Proteins co-purifying with FLAG-tagged RNA polymerase β′ (RpoC) from formaldehyde-crosslinked Escherichia coli

Escherichia coli K-12 MG1655 carrying a chromosomal 3×FLAG tag on RpoC, the β′ subunit of RNA polymerase, was grown to mid-log phase in rich medium, crosslinked with formaldehyde, and lysed. RpoC and its associated proteins were captured on anti-FLAG beads and digested on the beads. The comparison is against the same anti-FLAG capture from a strain whose RpoC carries no FLAG tag, which shows what binds the beads nonspecifically.

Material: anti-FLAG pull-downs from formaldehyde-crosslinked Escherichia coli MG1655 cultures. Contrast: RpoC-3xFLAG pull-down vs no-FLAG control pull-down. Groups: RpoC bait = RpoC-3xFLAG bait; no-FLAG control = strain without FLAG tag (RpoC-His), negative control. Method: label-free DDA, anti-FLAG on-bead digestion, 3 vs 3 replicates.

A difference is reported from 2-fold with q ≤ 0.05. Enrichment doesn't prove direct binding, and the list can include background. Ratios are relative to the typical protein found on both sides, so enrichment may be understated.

Of 1152 proteins compared, 66 were enriched.

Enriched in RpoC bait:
rpoH (RNA polymerase sigma factor RpoH) [P0AGB3] | 520×, 3/3 agree
rpoS (RNA polymerase sigma factor RpoS) [P13445] | 280×, 3/3 agree
rpoD (RNA polymerase sigma factor RpoD) [P00579] | 120×, 3/3 agree
rpoZ (DNA-directed RNA polymerase subunit omega) [P0A800] | 110×, 3/3 agree
rpoC (DNA-directed RNA polymerase subunit beta') [P0A8T7] | 88×, 3/3 agree
rpoB (DNA-directed RNA polymerase subunit beta) [P0A8V2] | 80×, 3/3 agree
fliA (RNA polymerase sigma factor FliA) [P0AEM6] | 78×, 3/3 agree
rpoA (DNA-directed RNA polymerase subunit alpha) [P0A7Z4] | 77×, 3/3 agree
yacL (UPF0231 protein YacL) [P0A8E5] | 70×, 3/3 agree
sspA (Stringent starvation protein A) [P0ACA3] | 61×, 3/3 agree
nusA (Transcription termination/antitermination protein NusA) [P0AFF6] | 56×, 3/3 agree
greB (Transcription elongation factor GreB) [P30128] | 55×, 3/3 agree
suhB (Nus factor SuhB) [P0ADG4] | 52×, 3/3 agree
rpoN (RNA polymerase sigma-54 factor) [P24255] | 44×, 3/3 agree
glgC (Glucose-1-phosphate adenylyltransferase) [P0A6V1] | 34×, 3/3 agree
usg (USG-1 protein) [P08390] | 32×, 3/3 agree
greA (Transcription elongation factor GreA) [P0A6W5] | 29×, 3/3 agree
nusG (Transcription termination/antitermination protein NusG) [P0AFG0] | 25×, 3/3 agree
nusB (Transcription antitermination protein NusB) [P0A780] | 24×, 3/3 agree
rapA (RNA polymerase-associated protein RapA) [P60240] | 22×, 3/3 agree
mfd (Transcription-repair-coupling factor) [P30958] | 18×, 3/3 agree
sseA (3-mercaptopyruvate sulfurtransferase) [P31142] | 15×, 3/3 agree
msyB (Acidic protein MsyB) [P25738] | 14×, 3/3 agree
ycbZ (Putative Lon protease homolog) [P75867] | 9.9×, 2/2 agree
dksA (RNA polymerase-binding transcription factor DksA) [P0ABS1] | 9.8×, 3/3 agree
rho (Transcription termination factor Rho) [P0AG30] | 9.7×, 3/3 agree
rfaH (Transcription antitermination protein RfaH) [P0AFW0] | 8.2×, 3/3 agree
yegD (Uncharacterized chaperone protein YegD) [P36928] | 7.8×, 3/3 agree
ydjF (Uncharacterized HTH-type transcriptional regulator YdjF) [P77721] | 7.4×, 3/3 agree
rsmB (Ribosomal RNA small subunit methyltransferase B) [P36929] | 7.4×, 3/3 agree
yfiF (Uncharacterized tRNA/rRNA methyltransferase YfiF) [P0AGJ5] | 7×, 3/3 agree
rlmL (Ribosomal RNA large subunit methyltransferase K/L) [P75864] | 7×, 3/3 agree
mnmA (tRNA-specific 2-thiouridylase MnmA) [P25745] | 6×, 3/3 agree
ydcF (Protein YdcF) [P34209] | 4.5×, 2/2 agree
tesB (Acyl-CoA thioesterase 2) [P0AGG2] | 4.3×, 3/3 agree
deaD (ATP-dependent RNA helicase DeaD) [P0A9P6] | 4.2×, 3/3 agree
rlhA (23S rRNA 5-hydroxycytidine C2501 synthase) [P76104] | 3.8×, 2/2 agree
yaaA (DNA-binding and peroxide stress resistance protein YaaA) [P0A8I3] | 3.8×, 3/3 agree
rsd (Regulator of sigma D) [P0AFX4] | 3.7×, 3/3 agree
allR (HTH-type transcriptional repressor AllR) [P0ACN4] | 3.6×, 3/3 agree
fkpB (FKBP-type 16 kDa peptidyl-prolyl cis-trans isomerase) [P0AEM0] | 3.5×, 3/3 agree
uvrD (DNA helicase II) [P03018] | 3.3×, 3/3 agree
rhlE (ATP-dependent RNA helicase RhlE) [P25888] | 3.2×, 3/3 agree
uvrB (UvrABC system protein B) [P0A8F8] | 3.2×, 3/3 agree
rdgC (Recombination-associated protein RdgC) [P36767] | 3.1×, 3/3 agree
cspA (Cold shock protein CspA) [P0A9X9] | 3×, 3/3 agree
rlmE (Ribosomal RNA large subunit methyltransferase E) [P0C0R7] | 2.8×, 3/3 agree
ihfA (Integration host factor subunit alpha) [P0A6X7] | 2.8×, 3/3 agree
topA (DNA topoisomerase 1) [P06612] | 2.7×, 3/3 agree
cspE (Cold shock-like protein CspE) [P0A972] | 2.6×, 3/3 agree
hupB (DNA-binding protein HU-beta) [P0ACF4] | 2.6×, 3/3 agree
rpmB (Large ribosomal subunit protein bL28) [P0A7M2] | 2.6×, 3/3 agree
cpxR (Transcriptional regulatory protein CpxR) [P0AE88] | 2.5×, 3/3 agree
rpsJ (Small ribosomal subunit protein uS10) [P0A7R5] | 2.5×, 3/3 agree
rsmH (Ribosomal RNA small subunit methyltransferase H) [P60390] | 2.4×, 3/3 agree
aroK (Shikimate kinase 1) [P0A6D7] | 2.3×, 3/3 agree
maoP (Macrodomain Ori protein) [P0ADN2] | 2.3×, 3/3 agree
hupA (DNA-binding protein HU-alpha) [P0ACF0] | 2.2×, 3/3 agree
prfC (Peptide chain release factor RF3) [P0A7I4] | 2.2×, 3/3 agree
hfq (RNA-binding protein Hfq) [P0A6X3] | 2.2×, 3/3 agree
engB (Probable GTP-binding protein EngB) [P0A6P7] | 2.2×, 3/3 agree
obgE (GTPase ObgE/CgtA) [P42641] | 2.1×, 3/3 agree
fnr (Fumarate and nitrate reduction regulatory protein) [P0A9E5] | 2.1×, 3/3 agree
oxyR (DNA-binding transcriptional dual regulator OxyR) [P0ACQ4] | 2×, 3/3 agree
der (GTPase Der) [P0A6P5] | 2×, 3/3 agree
rpsS (Small ribosomal subunit protein uS19) [P0A7U3] | 2×, 3/3 agree

The most enriched proteins are RNA polymerase core subunits together with the housekeeping sigma factor RpoD and the alternative sigma factors RpoH, RpoS, FliA and RpoN. Elongation, termination and antitermination factors (NusA, NusG, NusB, GreA, GreB, SuhB, Rho, RfaH), the recycling factor RapA, the repair-coupling factor Mfd and DksA make up much of the rest. Because formaldehyde crosslinks proteins that are merely nearby, some enriched metabolic proteins such as GlgC and SseA may be indirect or incidental partners.